## Evi5 (Ecotropic viral integration site 5), Rattus norvegicus

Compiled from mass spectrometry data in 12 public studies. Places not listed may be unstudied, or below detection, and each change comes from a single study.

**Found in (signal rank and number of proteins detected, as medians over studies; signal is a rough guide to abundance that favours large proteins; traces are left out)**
- glomerulus  rank 480 of 6200 (1 study)
- kidney tubules  rank 1400 of 5900 (1 study)
- liver  rank 2500 of 4600 (3 studies, 2000 to 2800)
- frontal cortex  rank 3900 of 6700 (1 study)
- kidney  rank 4400 of 7600 (2 studies, 4100 to 4800)
- heart primordium  rank 4300 of 7200 (1 study)
- hippocampus  rank 4700 of 8500 (2 studies, 4000 to 5400)
- INS-1E cells  rank 6200 of 10000 (1 study)

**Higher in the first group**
- pregnancy (day 18 of gestation) vs non-pregnant, in liver of adult female Wistar rats: 1.6x (n=7)
- Tbx18 transduction vs GFP transduction, in neonatal rat ventricular myocytes in culture: 1.5x (n=5)